Coa3 (Cytochrome c oxidase assembly factor 3 homolog, mitochondrial) in Mus musculus [Q9D2R6]

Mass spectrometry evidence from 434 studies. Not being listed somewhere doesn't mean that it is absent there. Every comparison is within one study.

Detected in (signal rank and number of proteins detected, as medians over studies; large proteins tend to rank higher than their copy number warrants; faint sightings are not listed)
- pancreatic cancer organoids [rank 440 of 5100 (1 study)]
- dentate gyrus [rank 480 of 4700 (1 study)]
- pancreatic cancer cells [rank 710 of 7100 (1 study)]
- mini-oocytes [rank 690 of 6000 (1 study)]
- large intestine [rank 790 of 7300 (1 study)]
- hepatoma cells [rank 870 of 8600 (1 study)]
- kidney tubules [rank 810 of 6100 (2 studies, 670 to 960)]
- MIN6 cells [rank 1000 of 8300 (1 study)]
- pluripotent stem cells [rank 930 of 7000 (1 study)]
- intestinal crypts [rank 720 of 3800 (2 studies, 450 to 990)]
- intestinal epithelial cells [rank 1000 of 7300 (1 study)]
- Neuro-2a cells [rank 980 of 5500 (2 studies, 540 to 1400)]
- NIH-3T3 cells [rank 1000 of 5700 (3 studies, 610 to 1700)]
- intestine [rank 1300 of 7800 (2 studies, 800 to 1800)]
- brown adipose tissue [rank 1000 of 4600 (9 studies, middle half 880 to 1300)]
- small intestine [rank 1200 of 6000 (2 studies, 590 to 1800)]
- cortical neurons [rank 1200 of 6000 (5 studies, 730 to 2000)]
- left atrium [rank 1200 of 5300 (2 studies, 670 to 1700)]
- skeletal muscle fibers [rank 700 of 1800 (1 study)]
- spinal cord stem cell cultures [rank 1500 of 7700 (1 study)]
- glomerulus [rank 1300 of 6200 (4 studies, 590 to 3200)]
- heart infarct border zone [rank 910 of 2900 (1 study)]
- right ventricle [rank 1200 of 4900 (3 studies, 620 to 1300)]
- right atrium [rank 1300 of 5500 (2 studies, 730 to 1800)]
- J774A.1 cells [rank 1400 of 5900 (1 study)]
- Hepa 1-6 cells [rank 1600 of 7800 (1 study)]
- left ventricle [rank 1300 of 4800 (5 studies, 600 to 2000)]
- brain endothelial cells [rank 1400 of 5500 (3 studies, 830 to 2200)]
- jejunum [rank 1500 of 6700 (2 studies, 1200 to 1900)]
- stomach [rank 1600 of 7700 (3 studies, 720 to 2600)]
- cardiac outflow tract [rank 1500 of 6200 (1 study)]
- soleus muscle [rank 1300 of 4700 (2 studies, 820 to 1800)]
- muscle-tendon junction [rank 1100 of 3400 (1 study)]
- full-grown oocytes [rank 1300 of 4200 (1 study)]
- bone marrow [rank 1700 of 7600 (2 studies, 1600 to 1800)]
- orthotopic ovarian tumor [rank 620 of 930 (1 study)]
- type II pneumocytes [rank 810 of 1600 (1 study)]
- heart [rank 1300 of 4000 (30 studies, middle half 780 to 1400)]
- dorsal root ganglion [rank 1800 of 7900 (3 studies, 1700 to 4100)]
- cecal submucosal edema [rank 940 of 2100 (1 study)]
- GT1-7 cells [rank 1300 of 3700 (1 study)]
- kidney [rank 1600 of 5500 (20 studies, middle half 1200 to 2000)]
- circle of Willis [rank 1400 of 4000 (1 study)]
- pancreatic epithelial cells [rank 1600 of 5400 (1 study)]
- C2C12 myotubes [rank 1400 of 3800 (3 studies, 480 to 2100)]
- colon [rank 1900 of 7500 (5 studies, 1200 to 2900)]
- bone marrow-derived dendritic cells [rank 1100 of 2600 (1 study)]
- gonadal adipose tissue [rank 1800 of 6400 (1 study)]
- cardiomyocytes [rank 1700 of 5800 (2 studies, 1500 to 2000)]
- proximal colon [rank 1800 of 5900 (1 study)]
- intestinal organoids [rank 1600 of 4600 (3 studies, 1300 to 1600)]
- small intestine epithelium [rank 1500 of 4200 (2 studies, 780 to 2300)]
- heart left ventricle [rank 1500 of 4200 (3 studies, 1400 to 2500)]
- colon absorptive progenitor cells [rank 950 of 1600 (1 study)]
- bEnd.3 cells [rank 1700 of 5300 (2 studies)]
- pancreas [rank 2000 of 7400 (2 studies, 1800 to 2300)]
- pancreatic islets [rank 1800 of 5900 (3 studies, 1200 to 3700)]
- lung [rank 2100 of 7400 (6 studies, 1300 to 3000)]
- osteoclasts [rank 1400 of 3400 (1 study)]
- subcutaneous white adipose tissue [rank 1900 of 6100 (3 studies, 1700 to 2700)]
- KPK cells [rank 1500 of 3700 (1 study)]
- neural stem cells [rank 1900 of 6200 (2 studies, 1800 to 2100)]
- bone marrow-derived dendritic cells (Mus musculus with Murine coronavirus) [rank 1200 of 2600 (1 study)]
- morula [rank 1400 of 3300 (1 study)]
- cortex [rank 1800 of 5400 (2 studies, 860 to 2800)]
- Purkinje cells [rank 1300 of 2600 (1 study)]
- colon epithelium (Mus musculus with Citrobacter rodentium) [rank 2000 of 6300 (1 study)]
- cerebellum [rank 2000 of 6300 (6 studies, 920 to 3100)]
- CD8+ T cells [rank 2100 of 6700 (7 studies, 1300 to 3700)]
- immortalized bone marrow-derived macrophages [rank 1800 of 4900 (2 studies, 1300 to 2200)]
- blastocyst [rank 1700 of 4400 (3 studies, 1100 to 2200)]
- microglia [rank 1900 of 5600 (6 studies, 1100 to 2500)]
- colon epithelial cells [rank 1800 of 4700 (5 studies, 970 to 3100)]
- macrophages [rank 1900 of 5500 (2 studies, 1400 to 2500)]
- Hoxb8 progenitor cells [rank 1800 of 4800 (1 study)]
- 3T3-L1 adipocytes [rank 1500 of 3000 (1 study)]
- skeletal muscle [rank 1700 of 3700 (8 studies, middle half 1500 to 2000)]
- neuroblastoma tumor [rank 2500 of 8200 (2 studies, 2300 to 2600)]
- distal colon [rank 2100 of 6000 (1 study)]
- ileum [rank 2200 of 6100 (1 study)]
- colon crypt stem cells [rank 1100 of 1600 (1 study)]
- leukemia stem cells [rank 2200 of 6100 (2 studies, 2100 to 2300)]
- colon (Mus musculus with Citrobacter rodentium) [rank 1900 of 4700 (1 study)]
- hematopoietic progenitor cells [rank 2300 of 6600 (1 study)]
- liver [rank 2100 of 5400 (56 studies, middle half 1600 to 2900)]
- primary myoblasts [rank 2000 of 5000 (2 studies, 1700 to 2300)]
- embryonic stem cells [rank 2000 of 5000 (20 studies, middle half 1200 to 2400)]
- diaphragm [rank 2200 of 6100 (1 study)]
- hypothalamus [rank 2300 of 6300 (5 studies, 1900 to 2600)]
- quadriceps muscle [rank 2000 of 4700 (2 studies, 1500 to 2400)]
- retina [rank 2100 of 5300 (6 studies, 1300 to 3700)]
- Paneth cells [rank 2000 of 4600 (1 study)]
- hepatocytes [rank 2100 of 5300 (4 studies, 1100 to 3600)]
- olfactory bulb [rank 2100 of 5200 (2 studies, 1700 to 2500)]
- BV-2 cells [rank 2400 of 7100 (2 studies, 1500 to 3400)]
- KP-1 cells [rank 1800 of 3600 (1 study)]
- RAW264.7 cells (Mus musculus with Streptococcus suis) [rank 1600 of 2800 (1 study)]
- B16 cells [rank 2200 of 5600 (1 study)]
- Paneth cells (Mus musculus with Salmonella enterica) [rank 2000 of 4600 (1 study)]
- primary hepatocytes [rank 2100 of 4900 (2 studies, 1300 to 2800)]
- embryonic cerebral cortex [rank 2300 of 6200 (2 studies, 2000 to 2700)]
- CGR8 cells [rank 2300 of 6000 (1 study)]
- preCFU-E bone marrow progenitors [rank 2000 of 4400 (1 study)]
- gastrocnemius muscle [rank 1900 of 4100 (3 studies, 1400 to 2200)]
- cerebral cortex [rank 2500 of 6700 (8 studies, middle half 2300 to 2900)]
- hippocampal neurons [rank 2700 of 8000 (1 study)]
- cecum [rank 2000 of 4200 (1 study)]
- Hoxb8-derived macrophages [rank 2200 of 5100 (2 studies, 1800 to 2600)]
- Pfa1 cells [rank 2000 of 4100 (1 study)]
- spinal cord [rank 2300 of 5300 (2 studies, 2100 to 2500)]
- peritoneal macrophages [rank 2600 of 6800 (1 study)]
- embryo [rank 2300 of 5400 (2 studies, 1400 to 3300)]
- adipose tissue [rank 2600 of 6500 (1 study)]
- hippocampus [rank 2500 of 5900 (18 studies, middle half 1800 to 2800)]
- striatum [rank 2500 of 6100 (4 studies, 1600 to 4300)]
- MII oocytes [rank 2400 of 5200 (2 studies, 2100 to 2600)]
- gastruloids [rank 2300 of 5000 (1 study)]
- mIMCD-3 cells [rank 2400 of 5100 (2 studies, 1700 to 3000)]
- late 2-cell embryo [rank 2400 of 5200 (2 studies, 2300 to 2500)]
- brain [rank 2600 of 5900 (23 studies, middle half 2000 to 3600)]
- lung adenocarcinoma cells [rank 2500 of 5500 (1 study)]
- alveolar type 2 cells [rank 2100 of 3700 (1 study)]
- bone marrow-derived macrophages [rank 2700 of 6200 (5 studies, 1400 to 3700)]
- activated B cells [rank 3000 of 7800 (2 studies, 2300 to 3800)]
- CD4+ T cells [rank 2900 of 7200 (4 studies, 2700 to 3700)]
- activated splenocytes [rank 2500 of 5000 (1 study)]
- BMA3.1A7 cells [rank 2600 of 5500 (1 study)]
- aorta [rank 2300 of 4200 (2 studies, 1900 to 2700)]
- visceral adipose tissue [rank 3300 of 8700 (1 study)]
- splenic red pulp macrophages [rank 2800 of 6400 (1 study)]
- gonadal white adipocytes [rank 3100 of 7600 (1 study)]
- frontal cortex [rank 2600 of 5400 (2 studies, 2400 to 2800)]
- epididymal white adipose tissue [rank 2800 of 6200 (3 studies, 2400 to 3400)]
- skin fibroblasts [rank 2600 of 5400 (1 study)]
- embryonic fibroblasts [rank 3000 of 6500 (17 studies, middle half 2400 to 3300)]
- astrocytes [rank 3000 of 6800 (2 studies, 920 to 5200)]
- T cells [rank 3200 of 7400 (1 study)]
- Th2 cells [rank 3200 of 7200 (1 study)]
- glomeruli [rank 3700 of 9700 (1 study)]
- corpus callosum [rank 2700 of 5100 (2 studies, 2400 to 2900)]
- ovary [rank 3100 of 6900 (2 studies, 2500 to 3700)]
- RAW264.7 cells [rank 2700 of 5300 (3 studies, 2300 to 2800)]
- preMegE bone marrow progenitors [rank 2500 of 4200 (1 study)]
- late 1-cell embryo [rank 2800 of 5200 (2 studies, 2300 to 3200)]
- subcutaneous adipose tissue [rank 3600 of 8700 (1 study)]
- spleen [rank 3500 of 8200 (6 studies, 1200 to 5300)]
- LLC cells [rank 2900 of 5500 (1 study)]
- mixed forebrain culture [rank 2300 of 3300 (1 study)]
- ventral tegmental area [rank 2200 of 3200 (1 study)]
- γδT17 cells [rank 3100 of 6100 (1 study)]
- thymus [rank 3500 of 7900 (2 studies, 2800 to 4200)]
- muscle [rank 2400 of 3500 (1 study)]
- B cells [rank 2300 of 3400 (1 study)]
- retinal progenitor cells [rank 2800 of 4700 (1 study)]
- blood progenitor cells [rank 3700 of 8300 (1 study)]
- lung tumor [rank 3000 of 5500 (1 study)]
- back skin [rank 2400 of 3600 (1 study)]
- forearm bone [rank 3300 of 6400 (1 study)]
- lymph node T cells [rank 3400 of 7000 (1 study)]
- Ba/F3 cells [rank 3100 of 5700 (1 study)]
- cytotoxic T cells [rank 3400 of 6700 (4 studies, 2300 to 4300)]
- femur [rank 3300 of 6200 (1 study)]
- thalamus [rank 3900 of 8800 (1 study)]
- MEF cells [rank 3000 of 5100 (1 study)]
- fibroblasts [rank 3300 of 6400 (2 studies, 3300 to 3400)]
- prefrontal cortex [rank 3200 of 5700 (2 studies, 3000 to 3300)]
- MutuDC cells [rank 3400 of 6400 (1 study)]
- gastric epithelial cells [rank 2800 of 4400 (1 study)]
- cancer-associated fibroblasts [rank 3200 of 5500 (1 study)]
- pelvis [rank 3400 of 6100 (1 study)]
- testis [rank 4000 of 8400 (3 studies, 3500 to 6900)]
- small cell lung cancer cells [rank 3400 of 5700 (1 study)]
- CLU177 cells [rank 2900 of 4100 (1 study)]
- peritoneal exudate cells [rank 3100 of 4700 (1 study)]
- preosteoclasts [rank 3400 of 5600 (1 study)]
- B16-F10 cells [rank 3900 of 7400 (1 study)]
- sperm [rank 3100 of 4600 (2 studies, 2900 to 3300)]
- forebrain [rank 4000 of 7600 (1 study)]
- spermatogonia [rank 3600 of 5900 (2 studies, 2400 to 4800)]
- nucleus accumbens [rank 3600 of 5400 (1 study)]
- lung fibroblasts [rank 4100 of 7100 (1 study)]
- round spermatids [rank 4200 of 7000 (1 study)]
- head [rank 3900 of 5800 (1 study)]
- somites [rank 4500 of 7800 (1 study)]
- cultured microglia [rank 4300 of 7000 (1 study)]
- liver sinusoidal endothelial cells [rank 4200 of 6500 (1 study)]
- spermatocytes [rank 4500 of 7000 (1 study)]
- posterior presomitic mesoderm [rank 4800 of 7800 (1 study)]
- spinal cord macrophages [rank 5100 of 8400 (1 study)]
- anterior presomitic mesoderm [rank 4900 of 7500 (1 study)]
- ML-1 cells [rank 4900 of 7100 (1 study)]
- primary neurons [rank 5900 of 9200 (1 study)]

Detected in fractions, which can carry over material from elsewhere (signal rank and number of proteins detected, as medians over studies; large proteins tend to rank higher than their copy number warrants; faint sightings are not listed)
- heart, membranes [rank 350 of 2700 (1 study)]
- small intestinal epithelial cells, membranes [rank 590 of 6400 (1 study)]
- brown adipose tissue, mitochondria [rank 300 of 1000 (3 studies, 200 to 390)]
- GT1-7 cells, mitochondria [rank 560 of 3400 (1 study)]
- brain, mitochondria [rank 420 of 1900 (1 study)]
- striatum, synaptic membranes [rank 480 of 2400 (1 study)]
- kidney, mitochondria [rank 420 of 1600 (1 study)]
- heart, mitochondria [rank 560 of 2200 (2 studies, 350 to 760)]
- bone marrow, membranes [rank 1100 of 8500 (1 study)]
- embryonic stem cells, nucleus [rank 1200 of 6700 (1 study)]
- stem cells, chromatin [rank 970 of 4300 (1 study)]
- GT1-7 cells, light organelle pellet [rank 900 of 3500 (1 study)]
- hepatic stellate cells, membranes [rank 970 of 3900 (1 study)]
- hippocampus, synaptosomes [rank 1100 of 4000 (2 studies, 780 to 1400)]
- mesothelial cells, membranes [rank 1400 of 6000 (1 study)]
- cortical neuron soma, soma [rank 1600 of 5800 (1 study)]

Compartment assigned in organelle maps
- mitochondrion [liver, E14TG2a cells]

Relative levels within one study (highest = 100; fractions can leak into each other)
- brown adipose tissue mitochondria 100, heart mitochondria 31, kidney mitochondria 23, liver mitochondria 15
- kidney 100, lung 74
- BV-2 cells 100, microglia 19, cultured microglia 11
- kidney 100, liver 54, brain 53
- heart 100, stomach 96, brain 87, kidney 81, down to bone marrow 25
- dorsal root ganglion 100, sciatic nerve 13, dorsal spinal cord 12
- fractions of neural stem cells: nucleus 100, whole 79, cytosol 40
- fractions of 4T1 cells: blebbisomes 100, motile vesicles 55, 2800 g pellet 41, large extracellular vesicles 9

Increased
- activated vs naive [primary B cells from mouse lymph nodes]: 4.2× (n=3)
- anti-CD40 + IL-4 (40 h) vs naive [B cells purified from lymph nodes of adult C57BL/6 mice]: 3.8× (n=3)
- anti-IgM (40 h) vs naive [B cells purified from lymph nodes of adult C57BL/6 mice]: 5.1× (n=3)
- anti-IgM + anti-CD40 (40 h) vs naive [B cells purified from lymph nodes of adult C57BL/6 mice]: 5.7× (n=3)
- anti-IgM + anti-CD40 + IL-4 (40 h) vs naive [B cells purified from lymph nodes of adult C57BL/6 mice]: 4.5× (n=3)
- anti-IgM + IL-4 (40 h) vs naive [B cells purified from lymph nodes of adult C57BL/6 mice]: 4× (n=3)
- Compound 27 Elovl1 inhibitor (5 days) vs vehicle [cytoplasmic fraction of bone marrow cells from INR leukemic mice co-cultured with bone marrow endothelial cells]: 1.5× (n=3)
- Compound 27 Elovl1 inhibitor (7 days) vs vehicle [membrane fraction of bone marrow cells from INR leukemic mice co-cultured with bone marrow endothelial cells]: 3.1× (n=3)
- cold (6 °C) for 3 days vs thermoneutrality (30 °C) [crude mitochondrial fraction from brown adipose tissue of adult mice]: 1.6× (n=3)
- cold (6 °C) for 7 days vs thermoneutrality (30 °C) [crude mitochondrial fraction from brown adipose tissue of adult mice]: 1.9× (n=3)
- Zbed6 knockout vs wild type [C2C12 mouse myoblast cells]: 1.8×
- CRM12 C. rodentium-attached cells (6 dpi) vs uninfected [EpCAM+ colonic epithelial cells sorted from distal colon of C57BL/6 mice]: 1.4× (n=3)
- CYLD-deficient vs wild-type, day 3 of reprogramming [mouse embryonic fibroblasts and early iPSC colonies during reprogramming with Yamanaka factors]: 2.6× (n=3)
- CYLD-deficient vs wild-type, day 4 of reprogramming [mouse embryonic fibroblasts and early iPSC colonies during reprogramming with Yamanaka factors]: 2× (n=3)
- 2i + LIF medium vs serum + LIF medium [46C mouse embryonic stem cells]: 1.8× (n=2)
- COX10 knockout vs wild type [gastrocnemius muscle of adult male mice]: 3.1× (n=3)
- 48 h vs 0 h [mouse embryonic stem cell-derived gastruloids]: 1.9× (n=3)
- 72 h vs 0 h [mouse embryonic stem cell-derived gastruloids]: 1.7× (n=3)
- 96 h vs 0 h [mouse embryonic stem cell-derived gastruloids]: 1.8× (n=3)
- 120 h vs 0 h [mouse embryonic stem cell-derived gastruloids]: 2.1× (n=3)
- Ssbp1 knockout vs control [ultrapure mitochondria isolated from hearts of 17-week-old mice]: 1.5× (n=5)
- cardiac-specific Cox10 knockout vs wild type [heart of young mice]: 1.9× (n=5)
- Tfam knockout vs control [Percoll-purified mitochondria from hearts of mice]: 1.9× (n=2)
- Mterf4 knockout vs control [Percoll-purified mitochondria from hearts of mice]: 1.7× (n=4)
- Twnk knockout vs control [Percoll-purified mitochondria from hearts of mice]: 1.6× (n=3)
- 4 weeks vs 1 week of age [kidney of C57BL/6J mice]: 2× (n=10)
- DEN-induced tumor vs saline-treated liver [mitochondria isolated from liver of adult C3H/HeJ mice]: 1.6× (n=8)
- lanifibranor (30 mg/kg, 21 days) vs vehicle [liver of female Lal-/- (lysosomal acid lipase-deficient) mice]: 1.5× (n=4)
- 32 °C vs 37 °C, both in 350 mOsm/l medium [quiescent primary lung fibroblasts from mice, grown to confluence in culture]: 1.3× (n=2)
- IgE, IL-4 and IL-33 vs untreated [cultured primary mouse mast cells]: 1.8× (n=4)
- 4F mini-oocytes (day 21) vs in vivo fully grown oocytes [oocyte-like cells (mini-oocytes) induced in culture from mouse embryonic stem cells vs fully grown oocytes collected from ovaries of mice]: 2.4× (n=3)
- 8F mini-oocytes (day 21) vs in vivo fully grown oocytes [oocyte-like cells (mini-oocytes) induced in culture from mouse embryonic stem cells vs fully grown oocytes collected from ovaries of mice]: 2.6× (n=3)
- tetrathiomolybdate (48 h) vs untreated [mouse EO771.ML1 mammary tumour cells]: 1.5×
- ERK inhibitor (24 h) vs DMSO [primary myoblasts isolated from mouse gastrocnemius muscle and expanded in culture]: 1.8× (n=3)
- cold (5 °C) vs thermoneutral (30 °C), 3 weeks [subcutaneous white adipose tissue of male C57BL/6J mice]: 2.6× (n=5)

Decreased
- TLR9 ligand added vs none, in wild-type B cells stimulated with anti-IgM and anti-CD40 [splenic CD23+ B cells from mice, purified and stimulated in vitro]: 1.5× (n=4)
- TLR9 ligand added vs none, in Rock1 knockout B cells stimulated with anti-IgM and anti-CD40 [splenic CD23+ B cells from mice, purified and stimulated in vitro]: 1.5× (n=4)
- FOXO inhibitor vs none, both with L-carnitine under mTOR inhibitor for 5 days [single pre-implantation mouse embryos]: 1.7× (n=5)
- germline Ucp1 knockout vs wild type [brown adipose tissue of adult mice]: 1.4× (n=8)
- sorafenib vs DMSO [C2C12 mouse myotubes]: 1.8× (n=3)
- FOXK1 overexpression vs empty vector, both activated with CD3/CD28 for 48 h [primary CD4+ T cells from mice transduced with a Foxk1 vector vs primary CD4+ T cells from mice transduced with an empty vector]: 2× (n=4)
- Usp30 knockout vs wild type, both restimulated with anti-CD3 for 4.5 h [in vitro activated cytotoxic T lymphocytes from mouse, maintained in IL-2]: 1.9× (n=4)
- serum/LIF steady state vs 2iL ground state [mouse E14Tg2a embryonic stem cells]: 2.1× (n=3)
- epiblast-like stem cells (72 h) vs 2iL ground state [mouse E14Tg2a embryonic stem cells]: 3× (n=3)
- 2iL to serum/LIF for 3 days vs 2iL [mouse E14Tg2a embryonic stem cells]: 2.4× (n=3)
- 2iL to serum/LIF for 7 days vs 2iL [mouse E14Tg2a embryonic stem cells]: 2.2× (n=3)
- dTAG-V1 (24 h) vs DMSO [ZFP143-FKBP knock-in E14 mouse embryonic stem cells]: 2× (n=4)
- heterozygous Chchd10 mutant knock-in vs wild type [heart tissue of mice]: 1.4× (n=4)
- Lrrc58 siRNA A vs scramble siRNA [primary hepatocytes isolated from mouse liver, cultured]: 1.5× (n=5)
- unilateral ureteral obstruction vs sham operation [kidney of adult mice]: 4.3× (n=5)
- AML1-ETO-driven vs MLL-AF9-driven leukemia [leukemia stem cell-enriched GFP+Kit+ bone marrow cells from mice transplanted with LSK cells transduced with an oncogene]: 1.7× (n=4)
- bleomycin vs saline, in Vcan heterozygous mice [lung tissue of mice]: 3.6× (n=3)
- osmotic stress (sucrose 450 mosm/L, 24 h) vs control medium, both Bpgm knockdown [mouse embryonic fibroblast (MEF) cells]: 1.6× (n=5)
- postnatal day 15 vs day 10 [oocytes isolated from mouse ovaries]: 2× (n=6)
- cerulein-induced acute pancreatitis vs sham [pancreas of mice]: 1.5× (n=6)
- beta-cell Vps41 knockout vs floxed control [pancreatic islets of female mice]: 1.6× (n=3)
- Pkp2 conditional knockout vs control [right ventricle of mice]: 1.5× (n=5)

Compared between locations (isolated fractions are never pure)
- MoVes vs large EVs [extracellular vesicles from mouse 4T1 breast cancer cells]: 5.1× higher (n=3)
- FnBPA5-positive vs FnBPA5-negative regions [Salmonella-infected cecal mucosa of adult C57BL/6 mice, laser-capture microdissected, day 3 after infection]: 3.9× lower (n=4)
- cerebellum vs frontal cortex [Mus musculus]: 1.6× higher (n=8)
- distal vs proximal colon epithelium [Mus musculus]: 1.6× lower (n=4)
- dorsal spinal cord vs dorsal root ganglia [Mus musculus]: 8.6× lower (n=6)
- heart vs brown adipose tissue [Mus musculus mitochondria]: 2.6× lower (n=5)
- kidney vs brain [Mus musculus]: 1.9× higher (n=2)
- left atrium vs left ventricle [heart tissue of mice]: 1.6× lower (n=3)
- liver vs heart [Mus musculus mitochondria]: 2.2× lower (n=5)
- lung vs kidney [Mus musculus]: 1.5× lower (n=3)
- nucleus vs cytosol [mouse neural stem cells]: 2.3× higher (n=4)
- preCFU-E vs preMegE, both wild type [Mus musculus]: 1.6× higher (n=3)
- right atrium vs right ventricle [heart tissue of mice]: 1.8× lower (n=3)